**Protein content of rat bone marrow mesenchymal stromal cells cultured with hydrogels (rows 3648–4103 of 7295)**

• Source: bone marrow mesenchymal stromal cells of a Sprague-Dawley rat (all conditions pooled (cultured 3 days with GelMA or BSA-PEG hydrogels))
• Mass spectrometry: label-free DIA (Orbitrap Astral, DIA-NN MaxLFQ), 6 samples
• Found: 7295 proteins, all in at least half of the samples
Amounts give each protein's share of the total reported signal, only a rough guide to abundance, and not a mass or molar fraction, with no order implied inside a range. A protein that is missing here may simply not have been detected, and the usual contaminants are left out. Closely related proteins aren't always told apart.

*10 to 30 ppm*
Golgi apparatus membrane protein TVP23 homolog (AABR07006081.1); Ig-like domain-containing protein (AABR07044383.1); ATP-binding cassette sub-family B member 6 (Abcb6); ATP-binding cassette sub-family D member 3 (Abcd3); ATP binding cassette subfamily D member 4 (Abcd4); ATP-binding cassette sub-family F member 3 (Abcf3); Abl-interactor 2 (Abi2); Acetyl-CoA carboxylase 1 (Acaca); Aggrecan core protein (Acan); Arf-GAP with coiled-coil, ANK repeat and PH domain-containing protein 2 (Acap2); Propionate--CoA ligase (Acss2); Aminoacylase-1A (Acy1a); ADAMTS-like 3 (Adamtsl3); Adhesion G protein-coupled receptor L2 (Adgrl2); 2-aminoethanethiol dioxygenase (Ado); Uncharacterized protein C11orf96 homolog (Ag2); Glycogen debranching enzyme (Agl); 1-acyl-sn-glycerol-3-phosphate acyltransferase (Agpat1); Ferroptosis suppressor protein 1 (Aifm2); 3-alpha-hydroxysteroid dehydrogenase (Akr1c9); non-specific serine/threonine protein kinase (Akt3); Mannosyltransferase (Alg9); AMP deaminase 2 (Ampd2); Ankyrin repeat and FYVE domain containing 1 (Ankfy1); Ankyrin repeat and MYND domain containing 2 (Ankmy2); MICOS complex subunit (Apoo); RNA helicase aquarius (Aqr); Brefeldin A-inhibited guanine nucleotide-exchange protein 2 (Arfgef2); ADP-ribosylation factor-related protein 1 (Arfrp1).
Rho GTPase-activating protein 35 (Arhgap35); ADP-ribosylation factor like GTPase 6 interacting protein 1 (Arl6ip1); Actin-related protein 2/3 complex subunit 1A (Arpc1a); ASH2 like histone lysine methyltransferase complex subunit (Ash2l); Acetylserotonin O-methyltransferase-like (Asmtl); Aspartate-beta-hydroxylase (Asph); Activating transcription factor 1 (Atf1); Ubiquitin-like-conjugating enzyme ATG3 (Atg3); Vacuolar proton pump subunit B (Atp6v1b1); V-type proton ATPase subunit D (Atp6v1d); Vasopressin V1a receptor (Avpr1a); Beta-1,4-galactosyltransferase 4 (B4galt4); B-cell receptor-associated protein (Bcap29); Biogenesis of lysosome-related organelles complex 1 subunit 3 (Bloc1s3); Metalloendopeptidase (Bmp1); BLOC-1-related complex subunit 7 (Borcs7); Bystin (Bysl); Similar to RIKEN cDNA 1110020A23 (C10h17orf49); Complement C1q tumor necrosis factor-related protein 1 (C1qtnf1); Complement C4B (Chido blood group) (C4b); Similar to human chromosome 11 open reading frame 54 (C8h11orf54); Calcium/calmodulin-dependent protein kinase ID (Camk1d); Soluble calcium-activated nucleotidase 1 (Cant1); Carbonic anhydrase (Car13); Carbonic anhydrase (Car5b); Core-binding factor subunit beta (Cbfb); E3 ubiquitin-protein ligase CBL-B (Cblb); 3-oxoacyl-[acyl-carrier-protein] reductase (Cbr4); Coiled-coil domain containing 126 (Ccdc126).
Coiled-coil domain-containing protein 25 (Ccdc25); Cyclin Y (Ccny); Cell cycle progression 1 (Ccpg1); Antigen-presenting glycoprotein CD1d (Cd1d); CD2-associated protein (Cd2ap); Cd2 (cytoplasmic tail) binding protein 2 (Cd2bp2); Cell division cycle 23 (Cdc23); Cell division cycle protein 27 homolog (Cdc27); Cadherin-2 (Cdh2); Centromere protein E (Cenpe); Centromere protein V (Cenpv); Ceramide transfer protein (Cert1); Mitochondrial intermembrane space import and assembly protein 40 (Chchd4); Charged multivesicular body protein 6 (Chmp6); Chordin-like protein 1 (Chrdl1); Hexosyltransferase (Chsy3); Chloride channel CLIC-like protein 1 (Clcc1); C-type lectin domain family 2 member D11 (Clec2d11); Methylosome subunit pICln (Clns1a); CCR4-NOT transcription complex, subunit 1 (Cnot1); CCR4-NOT transcription complex subunit 11 (Cnot11); CCR4-NOT transcription complex, subunit 2 (Cnot2); Cytochrome c oxidase assembly factor 6 (Coa6); Conserved oligomeric Golgi complex subunit 2 (Cog2); COMM domain containing 4 (Commd4); COMM domain containing 8 (Commd8); COP9 signalosome subunit 7B (Cops7b); Atypical kinase COQ8B, mitochondrial (Coq8b); Coactosin-like protein (Cotl1).
Cleavage and polyadenylation specific factor 3 (Cpsf3); Protein cereblon (Crbn); Cytokine receptor-like factor 1 (Crlf1); Hexosyltransferase (Csgalnact1); Casein kinase I isoform gamma-2 (Csnk1g2); Cullin 4A (Cul4a); Protein CUSTOS (Custos); Protein CutA (Cuta); Homeobox protein cut-like 1 (Cux1); Cytochrome b-245 light chain (Cyba); Plasma membrane ascorbate-dependent reductase CYBRD1 (Cybrd1); CXXC motif containing zinc binding protein (Czib); Aspartate--tRNA ligase, mitochondrial (Dars2); DDB1 and CUL4 associated factor 13 (Dcaf13); DDB1 and CUL4 associated factor 7 (Dcaf7); Dynactin subunit 5 (Dctn5); DCN1-like protein (Dcun1d1); DET1- and DDB1-associated protein 1 (Dda1); RNA helicase (Ddx19b); DENN domain containing 10 (Dennd10); O-acyltransferase (Dgat1); Diacylglycerol kinase alpha (Dgka); Delta(24)-sterol reductase (Dhcr24); Dihydrofolate reductase (Dhfr); Dihydroorotate dehydrogenase (quinone), mitochondrial (Dhodh); ATP-dependent RNA helicase DHX30 (Dhx30); Disco-interacting protein 2 homolog C (Dip2c); Divergent protein kinase domain 2A (Dipk2a); Discs large MAGUK scaffold protein 2 (Dlg2).
Disks large homolog 3 (Dlg3); Dynein axonemal heavy chain 1 (Dnah1); DnaJ homolog subfamily C member 2 (Dnajc2); Deoxyribonuclease-1-like 1 (Dnase1l1); 5-hydroxymethyl-dUMP N-hydrolase (Dnph1); Deoxynucleotidyltransferase, terminal, interacting protein 2 (Dnttip2); Double PHD fingers 2 (Dpf2); Dolichol-phosphate mannosyltransferase subunit 3 (Dpm3); Protein C-mannosyl-transferase DPY19L1 (Dpy19l1); D-aminoacyl-tRNA deacylase (Dtd1); Dystrobrevin (Dtnb); Deoxythymidylate kinase (Dtymk); Deoxyuridine 5'-triphosphate nucleotidohydrolase (Dut); Dishevelled segment polarity protein 3 (Dvl3); Dynein cytoplasmic 1 intermediate chain 1 (Dync1i1); EBNA1 binding protein 2 (Ebna1bp2); alpha-1,2-Mannosidase (Edem3); EEIG family member 2 (Eeig2); Etoposide-induced protein 2.4 homolog (Ei24); Translation initiation factor eIF2B subunit beta (Eif2b2); Engulfment and cell motility 1 (Elmo1); NADH dehydrogenase [ubiquinone] 1 beta subcomplex subunit 4 (ENSRNOG00000064416); C3H1-type domain-containing protein (ENSRNOG00000066862); Peroxisomal biogenesis factor 19 (ENSRNOG00000067472); Large ribosomal subunit protein eL33 (ENSRNOG00000070978); EGF domain-specific O-linked N-acetylglucosamine transferase (Eogt); receptor protein-tyrosine kinase (Epha2); Endoplasmic reticulum-Golgi intermediate compartment protein (Ergic2); Exonuclease 3'-5' domain containing 2 (Exd2).
Exocyst complex component 4 (Exoc4); Exosome component 4 (Exosc4); Ribosomal RNA-processing protein 43 (Exosc8); Exostosin-like glycosyltransferase 2 (Extl2); FAM3 metabolism regulating signaling molecule A (Fam3a); FERM, ARH/RhoGEF and pleckstrin domain protein 2 (Farp2); F-box and WD repeat domain containing 8 (Fbxw8); Ferredoxin-2, mitochondrial (Fdx2); NADPH:adrenodoxin oxidoreductase, mitochondrial (Fdxr); FHF complex subunit HOOK interacting protein 2A (Fhip2a); Protein FMC1 homolog (Fmc1); Protein farnesyltransferase/geranylgeranyltransferase type-1 subunit alpha (Fnta); Uncharacterized LOC102551518 (Foxo1l); FERM domain-containing protein 8 (Frmd8); Ferritin (Fth1); FUN14 domain-containing protein 2 (Fundc2); Polypeptide N-acetylgalactosaminyltransferase 1 (Galnt1); Polypeptide N-acetylgalactosaminyltransferase 10 (Galnt10); GATA zinc finger domain containing 2A (Gatad2a); GRIP and coiled-coil domain containing 1 (Gcc1); Glutamate--cysteine ligase catalytic subunit (Gclc); Glutathione hydrolase 5 proenzyme (Ggt5); ARF GTPase-activating protein GIT1 (Git1); Glutaredoxin-2, mitochondrial (Glrx2); Glycosyltransferase 8 domain-containing protein 1 (Glt8d1); Glycolipid transfer protein (GLTP); Mannose-1-phosphate guanylyltransferase regulatory subunit alpha (Gmppa); GMP reductase (Gmpr2); Golgin subfamily A member 7 (Golga7).
Glutathione S-transferase (Gstm6); GTP-binding protein 4 (Gtpbp4); Host cell factor 2 (Hcfc2); 5'-deoxynucleotidase HDDC2 (Hddc2); HIG1 hypoxia inducible domain family, member 2A (Higd2a); 4-hydroxy-2-oxoglutarate aldolase, mitochondrial (Hoga1); Heparan-sulfate 6-O-sulfotransferase (Hs6st2); HscB mitochondrial iron-sulfur cluster co-chaperone (Hscb); Inactive hydroxysteroid dehydrogenase-like protein 1 (Hsdl1); Heat shock protein beta-6 (Hspb6); Hyccin PI4KA lipid kinase complex subunit 1 (Hycc1); Iduronate 2-sulfatase (Ids); Insulin-like growth factor 1 receptor (Igf1r); Integrator complex subunit 1 (Ints1); Integrator complex subunit 10 (Ints10); Immunity-related GTPase family M protein (Irgm); Inositol-3-phosphate synthase 1 (Isyna1); Integrin beta-like protein 1 (Itgbl1); Junctional cadherin 5 associated (Jcad); Transcription factor Jun (Jun); Kinesin-like protein (Kif3a); Kelch-like protein 22 (Klhl22); Lactamase, beta (Lactb); Endoribonuclease LACTB2 (Lactb2); LARGE xylosyl- and glucuronyltransferase 1 (Large1); LAS1-like, ribosome biogenesis factor (Las1l); Lipopolysaccharide-binding protein (Lbp); Low density lipoprotein receptor (Ldlr); LETM1 domain containing 1 (Letmd1).
LIM domain-containing protein 1 (Limd1); LIM domain-containing protein 2 (Limd2); Lipase maturation factor 2 (Lmf2); Leucine rich repeats and calponin homology domain containing 4 (Lrch4); Large subunit GTPase 1 homolog (Lsg1); U6 snRNA-associated Sm-like protein LSm1 (Lsm1); E3 ubiquitin-protein ligase listerin (Ltn1); Protein LZIC (Lzic); Mitotic arrest deficient 1 like 1 (Mad1l1); E3 ubiquitin-protein transferase MAEA (Maea); m-AAA protease-interacting protein 1, mitochondrial (Maip1); Mannosidase beta like (Manbal); Microtubule-associated protein (Map2); Mitogen-activated protein kinase kinase kinase kinase 5 (Map4k5); MAPK activated protein kinase 2 (Mapkapk2); MARCKS-related protein (Marcksl1); Malignant T-cell-amplified sequence (Mcts2); Magnesium-dependent phosphatase 1 (Mdp1); Chromatin modification-related protein MEAF6 (Meaf6); Methyl-CpG-binding protein 2 (Mecp2); Methionine aminopeptidase (Metap1d); Methyltransferase like 9 (Mettl9); Matrix metalloproteinase-23 (Mmp23); MOB kinase activator 1B (Mob1b); Ras-related protein M-Ras (Mras); Large ribosomal subunit protein uL1m (Mrpl1); Large ribosomal subunit protein bL19m (Mrpl19); Large ribosomal subunit protein uL2m (Mrpl2); Mitochondrial ribosomal protein L27 (Mrpl27).
Large ribosomal subunit protein mL41 (Mrpl41); Large ribosomal subunit protein mL62 (Mrpl58); Small ribosomal subunit protein uS10m (Mrps10); Mitochondrial ribosomal protein S2 (Mrps2); Small ribosomal subunit protein mS31 (Mrps31); Small ribosomal subunit protein mS33 (Mrps33); Methionine-R-sulfoxide reductase B2, mitochondrial (Msrb2); NADH-ubiquinone oxidoreductase chain 4 (Mt-nd4); Myotubularin-related protein 2 (Mtmr2); RING-type E3 ubiquitin transferase (Mul1); Multivesicular body subunit 12A (Mvb12a); Diphosphomevalonate decarboxylase (Mvd); Myosin XVIIIa (Myo18a); NEDD8-activating enzyme E1 regulatory subunit (Nae1); ATP-dependent (S)-NAD(P)H-hydrate dehydratase (Naxd); Nibrin (Nbn); Cytoplasmic protein (Nck2); NADH dehydrogenase [ubiquinone] 1 alpha subcomplex assembly factor 3 (Ndufaf3); NADH dehydrogenase [ubiquinone] 1 alpha subcomplex assembly factor 4 (Ndufaf4); Arginine-hydroxylase NDUFAF5, mitochondrial (Ndufaf5); Nectin cell adhesion molecule 2 (Nectin2); Neogenin (Neo1); Neogenin 1 (Neo1); Nuclear factor NF-kappa-B p105 subunit (Nfkb1); Nuclear factor kappa B subunit 2 (Nfkb2); NmrA-like family domain-containing protein 1 (Nmral1); Nicotinamide N-methyltransferase (Nnmt); Nitric oxide synthase-interacting protein (Nosip); Ribosome biogenesis protein NSA2 homolog (Nsa2).
Cytosolic purine 5'-nucleotidase (Nt5c2); NudC domain-containing protein 1 (Nudcd1); Nucleoredoxin (Nxn); 2-oxoglutarate dehydrogenase-like, mitochondrial (Ogdhl); Oxysterol-binding protein (Osbpl10); Oxysterol-binding protein (Osbpl11); tRNA N6-adenosine threonylcarbamoyltransferase (Osgep); Poly [ADP-ribose] polymerase (Parp14); Pericentriolar material 1 (Pcm1); Pericentrin (Pcnt); Programmed cell death protein 4 (Pdcd4); Retinal rod rhodopsin-sensitive cGMP 3',5'-cyclic phosphodiesterase subunit delta (Pde6d); PDS5 cohesin associated factor B (Pds5b); Pescadillo homolog (Pes1); ATP-dependent 6-phosphofructokinase, platelet type (Pfkp); CDP-diacylglycerol--glycerol-3-phosphate 3-phosphatidyltransferase (Pgs1); GPI-anchor transamidase component PIGS (Pigs); Phosphatidylinositol 3-kinase catalytic subunit type 3 (Pik3c3); Phosphatidylinositol 5-phosphate 4-kinase type-2 gamma (Pip4k2c); 1-phosphatidylinositol 4,5-bisphosphate phosphodiesterase gamma-1 (Plcg1); Phospholipid phosphatase 3 (Plpp3); PML nuclear body scaffold (Pml); DNA-directed RNA polymerase I subunit RPA12 (Polr1h); DNA-directed RNA polymerase subunit beta (Polr2b); DNA-directed RNA polymerase subunit (Polr2i); RNA polymerase II subunit J (Polr2j); DNA-directed RNA polymerase III subunit RPC6 (Polr3f); Nuclear envelope pore membrane protein POM 121 (Pom121); Protein O-mannosyl-transferase 1 (Pomt1).
Protein-serine O-palmitoleoyltransferase porcupine (Porcn); inorganic diphosphatase (Ppa2); PTPRF interacting protein alpha 4 (Ppfia4); Peptidyl-prolyl cis-trans isomerase F, mitochondrial (Ppif); Peptidyl-prolyl cis-trans isomerase-like 3 (Ppil3); Protein phosphatase 1A (Ppm1a); Protein phosphatase 1F (Ppm1f); Amine oxidase (Ppox); Protein phosphatase 1, regulatory (Inhibitor) subunit 8 (Ppp1r8); Serine/threonine-protein phosphatase (Ppp3cb); Serine/threonine-protein phosphatase 4 regulatory subunit 1 (Ppp4r1); SMEK homolog 1 (Ppp4r3a); Protein kinase C (Prkcb); Pre-mRNA-splicing factor 38B (Prpf38b); Pre-mRNA processing factor 39 (Prpf39); Ribose-phosphate pyrophosphokinase 2 (Prps2); PC4 and SFRS1-interacting protein (Psip1); Protein tyrosine phosphatase, non-receptor type 23 (Ptpn23); protein-tyrosine-phosphatase (Ptprg); Pumilio homolog 3 (Pum3); PWP1 homolog, endonuclein (Pwp1); PWP2, small subunit processome component (Pwp2); Queuosine 5'-phosphate N-glycosylase/hydrolase (Qng1); RAB30, member RAS oncogene family (Rab30); RAB9B, member RAS oncogene family (Rab9b); Rab GTPase-binding effector protein 1 (Rabep1); Rab GTPase-binding effector protein 2 (Rabep2); Geranylgeranyl transferase type-2 subunit beta (Rabggtb); Guanine nucleotide exchange factor MSS4 (Rabif).
Ribosome binding factor A (Rbfa); Copine 1 (Rbm12); RNA binding motif protein 15 (Rbm15); RNA-binding protein 42 (Rbm42); RNA-binding protein 5 (Rbm5); RCC1 like (Rcc1l); REST corepressor 3 (Rcor3); Retinol dehydrogenase 11 (Rdh11); Retinol dehydrogenase 14 (Rdh14); RALBP1 associated Eps domain containing 1 (Reps1); Refilin-B (Rflnb); Inactive rhomboid protein (Rhbdf2); Ras homolog family member J (Rhoj); Mitochondrial Rho GTPase 2 (Rhot2); 2-iminobutanoate/2-iminopropanoate deaminase (Rida); RILP-like protein 1 (Rilpl1); Ribonuclease 4 (Rnase4); Ribonuclease T2 (Rnaset2); RNA-binding region-containing protein 3 (Rnpc3); Protein XRP2 (Rp2); Ribonuclease P/MRP subunit p14 (Rpp14); Ribonuclease P/MRP subunit p25 like (Rpp25l); Ribosomal protein S6 kinase beta-1 (Rps6kb1); Ras-related GTP-binding protein A (Rraga); Ribosomal RNA processing 12 (Rrp12); Ribosomal RNA processing 1B (Rrp1b); Ribosomal RNA processing 7 homolog A (Rrp7a); RUN and FYVE domain containing 2 (Rufy2); SR-related CTD-associated factor 11 (Scaf11).
Scavenger receptor class B member 1 (Scarb1); Scavenger receptor class F, member 2 (Scarf2); Sterol carrier protein 2 (Scp2); SCY1 like pseudokinase 3 (Scyl3); Sidekick cell adhesion molecule 2 (Sdk2); Short chain dehydrogenase/reductase family 39U, member 1 (Sdr39u1); Centrosomal protein 192 (Seh1l); Selenoprotein I (Selenoi); Septin-4 (Septin4); Serine incorporator 3 (Serinc3); Proline rich membrane protein (Shisa4); Tyrosine-protein phosphatase non-receptor type substrate 1 (Sirpa); SKI2 subunit of superkiller complex (Skic2); SLAIN motif family, member 2 (Slain2); Solute carrier family 12 member 5 (Slc12a5); Solute carrier family 12 member 9 (Slc12a9); long-chain-fatty-acid--CoA ligase (Slc27a3); Solute carrier family 2, facilitated glucose transporter member 3 (Slc2a3); Proton-coupled zinc antiporter SLC30A1 (Slc30a1); Solute carrier family 30 member 6 (Slc30a6); Solute carrier family 35 member A1 (Slc35a1); Solute carrier family 37 member 4 (Slc37a4); Mothers against decapentaplegic homolog 4 (Smad4); Essential MCU regulator, mitochondrial (Smdt1); SPARC related modular calcium binding 2 (Smoc2); Cyclic GMP-AMP phosphodiesterase SMPDL3A (Smpdl3a); Spermine synthase, pseudogene 2 (Sms); SP100 nuclear antigen (Sp100); Spartin (Spart).
Spastin (Spast); Serine palmitoyltransferase 1 (Sptlc1); Squalene monooxygenase (Sqle); Suppressor of tumorigenicity 7 protein-like (St7l); Signal transducer and activator of transcription (Stat5b); Serine/threonine kinase 38 like (Stk38l); STE20/SPS1-related proline-alanine-rich protein kinase (Stk39); Syntaxin 11 (Stx11); Sulfatase modifying factor 1 (Sumf1); Transcription elongation factor spt6 (Supt6h); Switching B-cell complex subunit SWAP70 (Swap70); Symplekin scaffold protein (Sympk); RING-type E3 ubiquitin transferase (Syvn1); Phosphatidate cytidylyltransferase, mitochondrial (Tamm41); TatD DNase domain containing 3 (Tatdn3); TBC1 domain family member 23 (Tbc1d23); Testis expressed 10 (Tex10); Transcription factor CP2 (Tfcp2); Transforming growth factor beta-1 proprotein (Tgfb1); Probable tRNA(His) guanylyltransferase (Thg1l); THO complex subunit 5 homolog (Thoc5); THO complex subunit 7 homolog (Thoc7); Metalloproteinase inhibitor 2 (Timp2); Toll-like receptor 3 (Tlr3); Transmembrane protein 126A (Tmem126a); Transmembrane protein 245 (Tmem245); Novel acetylcholine receptor chaperone (Tmem35a); TMEM9 domain family, member B (Tmem9b); TATA element modulatory factor 1 (Tmf1).
Mitochondrial import receptor subunit TOM34 (Tomm34); Torsin (Tor1b); non-specific serine/threonine protein kinase (Tp53rkb); Tp53rk binding protein (Tprkb); Tumor necrosis factor receptor type 1-associated DEATH domain protein (Tradd); Trafficking protein particle complex subunit 1 (Trappc1); Trafficking protein particle complex subunit 12 (Trappc12); Trafficking protein particle complex subunit 13 (Trappc13); Trafficking protein particle complex subunit 5 (Trappc5); Tripartite motif-containing 5 (Trim30d); Tripartite motif-containing 47 (Trim47); tRNA (guanine(26)-N(2))-dimethyltransferase (Trmt1); Mitochondrial tRNA-specific 2-thiouridylase 1 (Trmu); TSC22 domain family protein 4 (Tsc22d4); Tumor susceptibility gene 101 protein (Tsg101); Pre-rRNA-processing protein TSR2 homolog (Tsr2); Tetratricopeptide repeat protein 38 (Ttc38); Tubulin gamma-1 chain (Tubg1); Tumor suppressor candidate 3 (Tusc3); RNA uridylyltransferase (Tut4); Taxilin alpha (Txlna); Thymidine phosphorylase (Tymp); E2 ubiquitin-conjugating enzyme (Ube2g2); Ubiquitin-conjugating enzyme E2R 2 (Ube2r2); Ubiquitin-conjugating enzyme E2 variant 1 (Ube2v1); HECT-type E3 ubiquitin transferase (Ube3c); Ubiquitin-like protein 4A (Ubl4a); Ubiquitin-like domain-containing CTD phosphatase 1 (Ublcp1); Netrin receptor UNC5 (Unc5b).
Ubiquinol-cytochrome c reductase complex assembly factor 1 (Uqcc1); Ubiquitin carboxyl-terminal hydrolase (Usp15); ubiquitinyl hydrolase 1 (Usp39); UTP6 small subunit processome component (Utp6); Vacuolar protein sorting 13 homolog A (Vps13a); VPS26 endosomal protein sorting factor C (Vps26c); Vacuolar protein sorting-associated protein 33A (Vps33a); WD repeat and coiled-coil-containing protein (Wdcp); WD repeat domain 46 (Wdr46); WAS/WASL-interacting protein family member 1 (Wipf1); DNA repair protein XRCC1 (Xrcc1); Xylulose kinase (Xylb); YTH domain-containing family protein (Ythdf1); Zinc finger and BTB domain containing 7a (Zbtb7a); Zinc finger, C2HC-type containing 1A (Zc2hc1a); Zinc finger CCCH-type containing 4 (Zc3h4); Zc3hc1 protein (Zc3hc1); Zinc finger CCHC domain-containing protein 8 (Zcchc8); Palmitoyltransferase (Zdhhc13); Zinc finger protein 638 (Zfp638); Zinc finger Ran-binding domain-containing protein 2 (Zranb2).